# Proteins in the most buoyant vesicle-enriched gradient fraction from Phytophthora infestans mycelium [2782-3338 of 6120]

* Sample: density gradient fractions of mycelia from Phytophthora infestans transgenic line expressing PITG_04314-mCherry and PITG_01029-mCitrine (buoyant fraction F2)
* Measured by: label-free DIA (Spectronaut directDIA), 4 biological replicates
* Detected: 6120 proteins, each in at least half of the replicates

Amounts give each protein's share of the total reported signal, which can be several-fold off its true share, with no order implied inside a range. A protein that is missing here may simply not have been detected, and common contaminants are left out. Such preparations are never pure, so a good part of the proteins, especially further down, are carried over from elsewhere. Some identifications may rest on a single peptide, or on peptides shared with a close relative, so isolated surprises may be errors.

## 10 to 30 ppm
gene,name
PITG_00035,"60S ribosomal export protein NMD3, putative"
PITG_00054,Mitochondrial Protein Translocase (MPT) Family
PITG_00236,"cyclin-H, putative"
PITG_00254,"mitogen-activated protein kinase, putative"
PITG_00280,conserved hypothetical protein
PITG_00350,"COP9 signalosome complex subunit 1, putative"
PITG_00391,conserved hypothetical protein
PITG_00460,phosphatidylinositol-4-phosphate-5-kinase (Pi-PIPKD5)
PITG_00466,conserved hypothetical protein
PITG_00473,"tetratricopeptide repeat protein, putative"
PITG_00494,Drug/Metabolite Transporter (DMT) Superfamily
PITG_00562,Mitochondrial Tricarboxylate Carrier (MTC) Family
PITG_00651,"centromere/kinetochore protein, putative"
PITG_00724,conserved hypothetical protein
PITG_00754,"gamma-glutamyltranspeptidase, putative"
PITG_00763,conserved hypothetical protein
PITG_00783,peptidyl-prolyl cis-trans isomerase 10
PITG_00952,conserved hypothetical protein
PITG_00995,conserved hypothetical protein
PITG_01076,ATPase AFG2 protein
PITG_01110,"12-oxophytodienoate reductase, putative"
PITG_01155,conserved hypothetical protein
PITG_01172,methionine-R-sulfoxide reductase
PITG_01235,conserved hypothetical protein
PITG_01242,"condensin complex subunit 2, putative"
PITG_01267,"glycoside hydrolase, putative"
PITG_01271,"protein kinase, putative"
PITG_01282,conserved hypothetical protein
PITG_01298,conserved hypothetical protein
PITG_01358,conserved hypothetical protein
PITG_01412,Mitochondrial Tricarboxylate Carrier (MTC) Family
PITG_01499,"charged multivesicular body protein 5, putative"
PITG_01515,"ras-related GTP-binding protein, putative"
PITG_01551,conserved hypothetical protein
PITG_01602,conserved hypothetical protein
PITG_01674,conserved hypothetical protein
PITG_01681,conserved hypothetical protein
PITG_01689,"hydroxyacylglutathione hydrolase, putative"
PITG_01738,conserved hypothetical protein
PITG_01741,conserved hypothetical protein
PITG_01777,presenilin-like protein
PITG_01839,"4-coumarate-CoA ligase, putative"
PITG_01919,Mitochondrial Carrier (MC) Family
PITG_01946,"ras family GTPase, putative"
PITG_02003,conserved hypothetical protein
PITG_02045,"V-type proton ATPase 16 kDa proteolipid subunit, putative"
PITG_02162,ATP-dependent Clp protease ATP-binding subunit clpX
PITG_02199,conserved hypothetical protein
PITG_02229,conserved hypothetical protein
PITG_02273,conserved hypothetical protein
PITG_02343,kinesin-like protein
PITG_02371,conserved hypothetical protein
PITG_02432,"dolichyl-P-Man:Man(5)GlcNAc(2)-PP-dolichyl mannosyltransferase, putative"
PITG_02446,"cyclin-dependent kinase, putative"
PITG_02454,conserved hypothetical protein
PITG_02456,conserved hypothetical protein
PITG_02498,"iron sulfur cluster assembly protein 1, mitochondrial precursor"
PITG_02588,conserved hypothetical protein
PITG_02591,conserved hypothetical protein
PITG_02593,"U3 small nucleolar ribonucleoprotein, putative"
PITG_02663,conserved hypothetical protein
PITG_02707,"serine protease family S01A, putative"
PITG_02744,conserved hypothetical protein
PITG_02745,casein kinase II subunit beta
PITG_02755,"structural maintenance of chromosomes protein 5, putative"
PITG_02770,"calcineurin-like phosphoesterase, putative"
PITG_02792,conserved hypothetical protein
PITG_02800,conserved hypothetical protein
PITG_02846,"para-hydroxybenzoate-polyprenyltransferase, putative"
PITG_02857,L-allo-threonine aldolase
PITG_03244,conserved hypothetical protein
PITG_03337,conserved hypothetical protein
PITG_03348,RNA polymerase-associated protein CTR9
PITG_03373,cell division protein ftsZ
PITG_03415,"cysteine protease family C01A, putative"
PITG_03417,Mitochondrial Carrier (MC) Family
PITG_03522,"GPI-anchor transamidase, putative"
PITG_03560,conserved hypothetical protein
PITG_03582,"serine protease family S01B, putative"
PITG_03589,conserved hypothetical protein
PITG_03596,conserved hypothetical protein
PITG_03601,inosine triphosphate pyrophosphatase
PITG_03652,conserved hypothetical protein
PITG_03675,"DEAD/DEAH box RNA helicase, putative"
PITG_03721,"pyruvate, phosphate dikinase, putative"
PITG_03813,"tripeptidyl-peptidase, putative"
PITG_03818,"U3 small nucleolar RNA-associated protein, putative"
PITG_03821,conserved hypothetical protein
PITG_03902,conserved hypothetical protein
PITG_04248,NPP1-like protein
PITG_04269,"RXLR effector family protein, putative"
PITG_04382,50S ribosomal protein L27
PITG_04391,conserved hypothetical protein
PITG_04488,hypothetical protein
PITG_04519,conserved hypothetical protein
PITG_04663,conserved hypothetical protein
PITG_04712,conserved hypothetical protein
PITG_04719,trafficking protein particle complex subunit 2-like protein
PITG_04822,"inositol polyphosphate multikinase, putative"
PITG_04910,serine/threonine protein kinase
PITG_04934,"enoyl-CoA hydratase/isomerase family, putative"
PITG_04956,conserved hypothetical protein
PITG_05005,conserved hypothetical protein
PITG_05217,ATP-binding Cassette (ABC) Superfamily
PITG_05295,conserved hypothetical protein
PITG_05409,conserved hypothetical protein
PITG_05421,conserved hypothetical protein
PITG_05437,Epi6-like protease inhibitor
PITG_05445,"RNA 3'-terminal phosphate cyclase, putative"
PITG_05502,"calcineurin-like phosphoesterase, putative"
PITG_05560,conserved hypothetical protein
PITG_05685,"transcription elongation factor SPT5, putative"
PITG_05850,pterin-4-alpha-carbinolamine dehydratase
PITG_05929,conserved hypothetical protein
PITG_05953,conserved hypothetical protein
PITG_05961,conserved hypothetical protein
PITG_06011,"3'(2'),5'-bisphosphate nucleotidase, putative"
PITG_06048,"eukaryotic initiation factor 4A-III, putative"
PITG_06119,conserved hypothetical protein
PITG_06171,splicing factor 3B subunit 1
PITG_06185,ADP-ribosylation factor 2
PITG_06257,conserved hypothetical protein
PITG_06328,"Rab8 family GTPase, putative"
PITG_06437,"enoyl-CoA hydratase/isomerase family, putative"
PITG_06454,"adenosylmethionine-8-amino-7-oxononanoate aminotransferase, putative"
PITG_06478,"secreted RxLR effector peptide protein, putative"
PITG_06570,"long-chain-fatty-acid-CoA ligase, putative"
PITG_06577,conserved hypothetical protein
PITG_06594,serine/threonine protein phosphatase 2A
PITG_06602,conserved hypothetical protein
PITG_06715,serine/threonine-protein phosphatase PP2A catalytic subunit
PITG_06735,conserved hypothetical protein
PITG_06783,"quinolinate synthetase A protein, putative"
PITG_06816,conserved hypothetical protein
PITG_06895,conserved hypothetical protein
PITG_06921,conserved hypothetical protein
PITG_06969,"oxidoreductase, putative"
PITG_06991,"FHA domain-interacting nucleolar phosphoprotein, putative"
PITG_07022,"protein kinase, putative"
PITG_07033,conserved hypothetical protein
PITG_07039,"N(4)-(Beta-N-acetylglucosaminyl)-L-asparaginase, putative"
PITG_07062,aspartyl/glutamyl-tRNA(Asn/Gln) amidotransferase subunit B
PITG_07110,cleavage and polyadenylation specificity factor subunit 3
PITG_07111,conserved hypothetical protein
PITG_07134,ATP-binding Cassette (ABC) Superfamily
PITG_07156,"serine protease family S10, putative"
PITG_07163,ubiquitin-fold modifier 1 precursor
PITG_07195,"AP-4 complex subunit sigma, putative"
PITG_07380,"glutamate synthase, putative"
PITG_07381,conserved hypothetical protein
PITG_07390,conserved hypothetical protein
PITG_07483,conserved hypothetical protein
PITG_07550,"secreted RxLR effector peptide protein, putative"
PITG_07626,conserved hypothetical protein
PITG_07700,conserved hypothetical protein
PITG_07833,hypothetical protein
PITG_07865,"autophagy-related protein, putative"
PITG_07868,conserved hypothetical protein
PITG_07874,DNA topoisomerase 2
PITG_07888,conserved hypothetical protein
PITG_07896,sulfatase-like protein
PITG_07965,conserved hypothetical protein
PITG_08019,conserved hypothetical protein
PITG_08139,conserved hypothetical protein
PITG_08179,ATP-binding Cassette (ABC) Superfamily
PITG_08328,"ubiquitin-conjugating enzyme E2, putative"
PITG_08366,parafibromin-like protein
PITG_08566,conserved hypothetical protein
PITG_08581,"serine racemase, putative"
PITG_08611,"cell 5A endo-1,4-betaglucanase, putative"
PITG_08674,conserved hypothetical protein
PITG_08751,"protein phosphatase 2C, putative"
PITG_08800,conserved hypothetical protein
PITG_08834,"ribosomal protein L37e, putative"
PITG_08896,conserved hypothetical protein
PITG_09131,conserved hypothetical protein
PITG_09220,conserved hypothetical protein
PITG_09281,conserved hypothetical protein
PITG_09310,"6-phosphofructo-2-kinase/fructose-2, 6-biphosphatase, putative"
PITG_09437,conserved hypothetical protein
PITG_09447,conserved hypothetical protein
PITG_09462,conserved hypothetical protein
PITG_09508,"ubiquitin carboxyl-terminal hydrolase, putative"
PITG_09545,conserved hypothetical protein
PITG_09593,conserved hypothetical protein
PITG_09597,conserved hypothetical protein
PITG_09728,exosome complex exonuclease RRP4
PITG_09873,"pre-mRNA-splicing factor SPF27, putative"
PITG_09942,"DEAD/DEAH box RNA helicase, putative"
PITG_10080,"uroporphyrinogen-III synthase, putative"
PITG_10134,"signal peptide peptidase-like, aspartyl protease family A22B, putative"
PITG_10145,conserved hypothetical protein
PITG_10196,conserved hypothetical protein
PITG_10202,hypothetical protein
PITG_10218,"glucan 1,3-beta-glucosidase, putative"
PITG_10420,conserved hypothetical protein
PITG_10437,acyl-CoA dehydrogenase/oxidase
PITG_10463,conserved hypothetical protein
PITG_10480,"translation initiation factor eIF-2B subunit beta, putative"
PITG_10654,"secreted RxLR effector peptide protein, putative"
PITG_10747,conserved hypothetical protein
PITG_10973,conserved hypothetical protein
PITG_11009,conserved hypothetical protein
PITG_11023,conserved hypothetical protein
PITG_11100,conserved hypothetical protein
PITG_11193,conserved hypothetical protein
PITG_11327,Annexin (Annexin) Family
PITG_11413,conserved hypothetical protein
PITG_11466,tubby-like protein
PITG_11525,"serine protease family S10, putative"
PITG_11563,conserved hypothetical protein
PITG_11638,"voltage-gated potassium channel subunit beta, putative"
PITG_11886,"ubiquitin family protein, putative"
PITG_11890,putative GPI-anchored serine-threonine rich hypothetical protein
PITG_11999,conserved hypothetical protein
PITG_12121,uridine kinase
PITG_12152,ribonuclease HII
PITG_12169,polycomb-like protein
PITG_12181,"GPI transamidase component, putative"
PITG_12298,conserved hypothetical protein
PITG_12463,cleavage induced conserved hypothetical protein
PITG_12495,hydroxymethylglutaryl-CoA synthase
PITG_12499,conserved hypothetical protein
PITG_12580,conserved hypothetical protein
PITG_12693,conserved hypothetical protein
PITG_12695,conserved hypothetical protein
PITG_12836,UDP-N-acetylglucosamine transferase subunit ALG14
PITG_12912,phosphatidylinositol transfer protein beta isoform
PITG_12915,"sorting nexin, putative"
PITG_12930,porphobilinogen deaminase
PITG_12939,conserved hypothetical protein
PITG_12960,conserved hypothetical protein
PITG_13006,Major Facilitator Superfamily (MFS)
PITG_13017,"ATP-dependent RNA helicase, putative"
PITG_13041,RNA polymerase-associated protein RTF1
PITG_13111,conserved hypothetical protein
PITG_13202,"zinc transporter, putative"
PITG_13268,"p21-activated protein kinase-interacting protein, putative"
PITG_13344,Cytochrome Oxidase Biogenesis (Oxa1) Family
PITG_13376,conserved hypothetical protein
PITG_13416,ubiquinone biosynthesis protein COQ4
PITG_13434,sel-1 family protein
PITG_13437,"metalloprotease family M16C, putative"
PITG_13438,conserved hypothetical protein
PITG_13634,conserved hypothetical protein
PITG_13665,conserved hypothetical protein
PITG_13672,conserved hypothetical protein
PITG_14013,"cytochrome P450, putative"
PITG_14066,"CUG-BP- and ETR-3-like factor, putative"
PITG_14371,"secreted RxLR effector peptide protein, avr3a"
PITG_14572,conserved hypothetical protein
PITG_14610,conserved hypothetical protein
PITG_14707,"SNF1-related protein kinase catalytic subunit alpha, putative"
PITG_14768,conserved hypothetical protein
PITG_14817,conserved hypothetical protein
PITG_14884,"secreted RxLR effector peptide protein, putative"
PITG_14903,conserved hypothetical protein
PITG_14914,conserved hypothetical protein
PITG_14921,conserved hypothetical protein
PITG_15150,chaperone clpB
PITG_15391,conserved hypothetical protein
PITG_15529,exosome complex exonuclease RRP45-like protein
PITG_15653,small nuclear ribonucleoprotein G
PITG_15686,conserved hypothetical protein
PITG_15784,polyadenylate-binding protein 2
PITG_15830,conserved hypothetical protein
PITG_15871,"nucleolar protein, putative"
PITG_15906,DNA repair protein RAD51
PITG_15958,"serine protease family S33, putative"
PITG_16083,"glyoxylate/hydroxypyruvate reductase A, putative"
PITG_16116,conserved hypothetical protein
PITG_16312,vacuolar protein sorting-associated protein 53
PITG_16490,conserved hypothetical protein
PITG_16492,conserved hypothetical protein
PITG_16500,"cytochrome P450, putative"
PITG_16584,Crinkler (CRN) family protein
PITG_16623,Crinkler (CRN) family protein
PITG_16775,conserved hypothetical protein
PITG_16938,conserved hypothetical protein
PITG_17076,conserved hypothetical protein
PITG_17097,conserved hypothetical protein
PITG_17254,conserved hypothetical protein
PITG_17282,conserved hypothetical protein
PITG_17345,conserved hypothetical protein
PITG_17346,conserved hypothetical protein
PITG_17361,"mitogen-activated protein kinase, putative"
PITG_17387,"ras-specific guanine nucleotide-releasing factor, putative"
PITG_17568,conserved hypothetical protein
PITG_17600,conserved hypothetical protein
PITG_17632,conserved hypothetical protein
PITG_17727,conserved hypothetical protein
PITG_17834,"phospholipid hydroperoxide glutathione peroxidase, putative"
PITG_17945,"chitinase, putative"
PITG_18019,MMS19 nucleotide excision repair protein
PITG_18045,"protein kinase, putative"
PITG_18288,"endoribonuclease L-PSP, putative"
PITG_18299,"oxidoreductase family, putative"
PITG_18416,conserved hypothetical protein
PITG_18417,conserved hypothetical protein
PITG_18826,Crinkler (CRN) family protein
PITG_18912,nonsense transcript regulator
PITG_18923,putative GPI-anchored serine-rich hypothetical protein
PITG_18962,"DNA repair protein, putative"
PITG_18973,conserved hypothetical protein
PITG_19127,conserved hypothetical protein
PITG_19176,conserved hypothetical protein
PITG_19690,conserved hypothetical protein
PITG_19767,"ATP-dependent Clp protease proteolytic subunit, putative"
PITG_19961,glyceraldehyde-3-phosphate dehydrogenase
PITG_19969,conserved hypothetical protein
PITG_20041,conserved hypothetical protein
PITG_20061,conserved hypothetical protein
PITG_20222,conserved hypothetical protein
PITG_20307,conserved hypothetical protein
PITG_20346,hypothetical protein
PITG_21048,conserved hypothetical protein
PITG_21146,conserved hypothetical protein
PITG_21521,conserved hypothetical protein
PITG_21597,conserved hypothetical protein
PITG_21601,conserved hypothetical protein
PITG_21607,"serine protease family S10, putative"
PITG_22057,conserved hypothetical protein
PITG_22124,P-type ATPase (P-ATPase) Superfamily
PITG_22381,"methylenetetrahydrofolate reductase, putative"
PITG_22434,"polyadenylate-binding protein, putative"
PITG_22764,"cysteine synthase, putative"
PITG_22804,"secreted RxLR effector peptide protein, putative"
PITG_22848,Crinkler (CRN) family protein
PITG_22989,"mitogen-activated protein kinase kinase, putative"
PITG_23160,"histone deacetylase, putative"

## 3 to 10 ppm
gene,protein_name
PITG_00090,vacuolar sorting protein SNF8
PITG_00155,conserved hypothetical protein
PITG_00320,conserved hypothetical protein
PITG_00398,conserved hypothetical protein
PITG_00495,fat-free family protein
PITG_00499,"ATP-dependent RNA helicase dbp4, putative"
PITG_00636,"urease, putative"
PITG_00705,conserved hypothetical protein
PITG_00854,conserved hypothetical protein
PITG_00943,proline synthetase co-transcribed bacterial protein
PITG_00972,"mannitol dehydrogenase, putative"
PITG_01164,"glucan 1,3-beta-glucosidase, putative"
PITG_01310,peptidyl-prolyl isomerase FKBP12
PITG_01335,conserved hypothetical protein
PITG_01354,conserved hypothetical protein
PITG_01446,conserved hypothetical protein
PITG_01476,conserved hypothetical protein
PITG_01526,"dual specificity mitogen-activated protein kinase kinase, putative"
PITG_01559,conserved hypothetical protein
PITG_01809,conserved hypothetical protein
PITG_01823,conserved hypothetical protein
PITG_01897,"histone deacetylase, putative"
PITG_02075,"1-acyl-sn-glycerol-3-phosphate acyltransferase, putative"
PITG_02115,"propionyl-CoA carboxylase beta chain, mitochondrial precursor"
PITG_02145,conserved hypothetical protein
PITG_02207,conserved hypothetical protein
PITG_02285,conserved hypothetical protein
PITG_02290,conserved hypothetical protein
PITG_02327,conserved hypothetical protein
PITG_02449,conserved hypothetical protein
PITG_02557,tRNA-dihydrouridine synthase 3
PITG_02574,phosphatidylinositol-4-phosphate-5-kinase (Pi-PIPKD10)
PITG_02683,"calcineurin-like phosphoesterase, putative"
PITG_02720,conserved hypothetical protein
PITG_02734,conserved hypothetical protein
PITG_02805,"DNA mismatch repair protein Msh2, putative"
PITG_03028,pre-mRNA-splicing factor SF2
PITG_03234,"DEAD/DEAH box RNA helicase, putative"
PITG_03288,myosin-like protein
PITG_03300,U4/U6 small nuclear ribonucleoprotein Prp31
PITG_03327,conserved hypothetical protein
PITG_03351,"DNA mismatch repair protein Msh6, putative"
PITG_03505,conserved hypothetical protein
PITG_03540,Major Facilitator Superfamily (MFS)
PITG_03792,"2,3-bisphosphoglycerate-independent phosphoglycerate mutase, putative"
PITG_03815,"FAD-dependent oxidoreductase domain-containing protein, putative"
PITG_03915,"glutamyl-tRNA(Gln) amidotransferase subunit, putative"
PITG_03927,conserved hypothetical protein
PITG_03929,conserved hypothetical protein
PITG_03957,conserved hypothetical protein
PITG_03969,conserved hypothetical protein
PITG_04002,conserved hypothetical protein
PITG_04149,ATP-binding Cassette (ABC) Superfamily
PITG_04452,"H - or Na -translocating F-type, V-type and A-type ATPase (F-ATPase) Superfamily"
PITG_04505,"transmembrane protein, putative"
PITG_04538,"splicing factor 3 subunit, putative"
PITG_04682,"protein kinase, putative"
PITG_04764,"crinkler (CRN) family protein, putative"
PITG_04870,conserved hypothetical protein
PITG_04885,conserved hypothetical protein
PITG_04889,conserved hypothetical protein
PITG_04937,conserved hypothetical protein
PITG_05126,"splicing factor 3A subunit, putative"
PITG_05324,conserved hypothetical protein
PITG_05375,conserved hypothetical protein
PITG_05383,conserved hypothetical protein
PITG_05404,conserved hypothetical protein
PITG_05469,conserved hypothetical protein
PITG_05507,conserved hypothetical protein
PITG_05508,"polycomb protein, putative"
PITG_05569,conserved hypothetical protein
PITG_05630,U3 small nucleolar ribonucleoprotein protein IMP4
PITG_05635,conserved hypothetical protein
PITG_06178,conserved hypothetical protein
PITG_06256,conserved hypothetical protein
PITG_06363,conserved hypothetical protein
PITG_06610,"tRNA nucleotidyltransferase, putative"
PITG_06703,conserved hypothetical protein
PITG_06739,conserved hypothetical protein
PITG_06802,conserved hypothetical protein
PITG_06829,conserved hypothetical protein
PITG_06867,conserved hypothetical protein
PITG_06868,"RNA-binding protein, putative"
PITG_06950,histone H3.3
PITG_06976,conserved hypothetical protein
PITG_07171,"calcineurin-like phosphoesterase, putative"
PITG_07241,Monovalent Cation:Proton Antiporter-1 (CPA1) Family
PITG_07321,conserved hypothetical protein
PITG_07365,"mannosyl-oligosaccharide alpha-1,2-mannosidase, putative"
PITG_07551,"N(6)-adenine-specific DNA methyltransferase 2, putative"
PITG_07552,"N(6)-adenine-specific DNA methyltransferase, putative"
PITG_07657,conserved hypothetical protein
PITG_07745,conserved hypothetical protein
PITG_07839,"translation initiation factor eIF-2B subunit gamma, putative"
PITG_07841,glycyl-tRNA synthetase
PITG_07851,protein kinase
PITG_07991,"glutamate-cysteine ligase catalytic subunit, putative"
PITG_07999,"alpha-tubulin, putative"
PITG_08025,"HECT E3 ubiquitin ligase, putative"
PITG_08056,"carbohydrate esterase, putative"
PITG_08132,conserved hypothetical protein
PITG_08235,conserved hypothetical protein
PITG_08278,"avr2 family secreted RxLR effector peptide protein, putative"
PITG_08411,conserved hypothetical protein
PITG_08431,"diacylglycerol acyltransferase, putative"
PITG_08452,conserved hypothetical protein
PITG_08481,regulator of chromosome condensation (RCC1)-like protein
PITG_08487,conserved hypothetical protein
PITG_08626,conserved hypothetical protein
PITG_08640,phosphatidylinositol kinase (PIK-G3)
PITG_08673,conserved hypothetical protein
PITG_08680,conserved hypothetical protein
PITG_08687,Mitochondrial Carrier (MC) Family
PITG_08867,"mannitol dehydrogenase, putative"
PITG_08876,conserved hypothetical protein
PITG_08992,conserved hypothetical protein
PITG_09139,conserved hypothetical protein
PITG_09194,"aquaporin, putative"
PITG_09247,neurobeachin-like protein
PITG_09297,conserved hypothetical protein
PITG_09360,conserved hypothetical protein
PITG_09415,"ethanolamine kinase, putative"
PITG_09435,conserved hypothetical protein
PITG_09439,conserved hypothetical protein
PITG_09475,conserved hypothetical protein
PITG_09744,"CUG-BP- and ETR-3-like factor, putative"
PITG_09751,"GPI mannosyltransferase 4, putative"
PITG_09753,conserved hypothetical protein
PITG_09815,"anthranilate synthase component 2, putative"
PITG_09866,"tRNA (adenine-N(1)-)-methyltransferase non-catalytic subunit trm6, putative"
PITG_10029,hypothetical protein
PITG_10034,"fatty acyl-CoA reductase, putative"
PITG_10051,conserved hypothetical protein
PITG_10201,conserved hypothetical protein
PITG_10302,Sulfate Permease (SulP) Family
PITG_10314,conserved hypothetical protein
PITG_10447,"mitogen-activated protein kinase, putative"
PITG_10451,conserved hypothetical protein
PITG_10659,conserved hypothetical protein
PITG_10729,conserved hypothetical protein
PITG_10794,"conserved oligomeric Golgi complex subunit 6, putative"
PITG_10838,"dolichyl-P-Man:Man(7)GlcNAc(2)-PP-dolichyl- alpha-1,6-mannosyltransferase, putative"
PITG_10861,nuclear transcription factor Y subunit B-3
PITG_10864,conserved hypothetical protein
PITG_10877,"peptidyl-prolyl cis-trans isomerase, putative"
PITG_11203,anoctamin-like protein
PITG_11460,conserved hypothetical protein
PITG_11537,"mannosyl-oligosaccharide alpha-1,2-mannosidase, putative"
PITG_11733,"pantothenate kinase, putative"
PITG_11764,conserved hypothetical protein
PITG_11765,conserved hypothetical protein
PITG_11792,conserved hypothetical protein
PITG_11805,"splicing factor, arginine/serine-rich, putative"
PITG_12041,"cysteine protease family C01A, putative"
PITG_12074,Crinkler (CRN) family protein
PITG_12140,peroxisomal Lon protease
PITG_12148,conserved hypothetical protein
PITG_12165,"DEAD/DEAH box RNA helicase, putative"
PITG_12211,"methionine aminopeptidase, putative"
PITG_12274,conserved hypothetical protein
PITG_12462,"aconitate hydratase, putative"
PITG_12548,"type I inositol-3,4-bisphosphate 4-phosphatase, putative"
PITG_12565,conserved hypothetical protein
PITG_12852,conserved hypothetical protein
PITG_13159,conserved hypothetical protein
PITG_13224,beclin-1-like protein
PITG_13625,conserved hypothetical protein
PITG_13651,conserved hypothetical protein
PITG_13757,conserved hypothetical protein
PITG_13849,"GDP-mannose transporter, putative"
PITG_13927,conserved hypothetical protein
PITG_14132,conserved hypothetical protein
PITG_14170,"galactokinase, putative"
PITG_14399,"pre-mRNA-processing factor, putative"
PITG_14478,"NmrA-like family protein, putative"
PITG_14558,conserved hypothetical protein
PITG_14590,conserved hypothetical protein
PITG_14592,hypothetical protein
PITG_14729,"30S ribosomal protein S16, putative"
PITG_14766,conserved hypothetical protein
PITG_14924,conserved hypothetical protein
PITG_14995,conserved hypothetical protein
PITG_15071,conserved hypothetical protein
PITG_15252,conserved hypothetical protein
PITG_15445,conserved hypothetical protein
PITG_15505,"DNA polymerase epsilon catalytic subunit, putative"
PITG_15630,conserved hypothetical protein
PITG_15749,conserved hypothetical protein
PITG_15787,conserved hypothetical protein
PITG_15818,conserved hypothetical protein
PITG_16020,conserved hypothetical protein
PITG_16318,"transmembrane protein, putative"
PITG_16385,conserved hypothetical protein
PITG_16479,putative alpha mannosyltransferase
PITG_16660,conserved hypothetical protein
PITG_16924,conserved hypothetical protein
PITG_17030,conserved hypothetical protein
PITG_17084,"DEAD/DEAH box RNA helicase, putative"
PITG_17092,protein arginine N-methyltransferase 1
PITG_17242,conserved hypothetical protein
PITG_17273,conserved hypothetical protein
PITG_17292,protein kinase
PITG_17367,conserved hypothetical protein
PITG_17484,Drug/Metabolite Transporter (DMT) Superfamily
PITG_17726,conserved hypothetical protein
PITG_17745,"inositol hexakisphosphate and diphosphoinositol-pentakisphosphate kinase, putative"
PITG_17779,conserved hypothetical protein
PITG_17814,conserved hypothetical protein
PITG_17942,"ubiquitin activating enzyme, E1 family, putative"
PITG_17979,CorA Metal Ion Transporter (MIT) Family
PITG_18161,conserved hypothetical protein
PITG_18518,"translation initiation factor eIF-2B subunit alpha, putative"
PITG_19041,"protein kinase, putative"
PITG_19045,conserved hypothetical protein
PITG_19095,conserved hypothetical protein
PITG_19532,"cleavage and polyadenylation specificity factor subunit, putative"
PITG_19639,conserved hypothetical protein
PITG_19769,conserved hypothetical protein
PITG_20274,conserved hypothetical protein
PITG_20281,GTP-dependent nucleic acid-binding protein engD
PITG_20593,conserved hypothetical protein
PITG_20675,conserved hypothetical protein
PITG_21026,conserved hypothetical protein
PITG_21049,conserved hypothetical protein
PITG_21176,transportin-like protein
PITG_21619,"homoserine O-acetyltransferase, putative"
PITG_23113,GPN-loop GTPase 1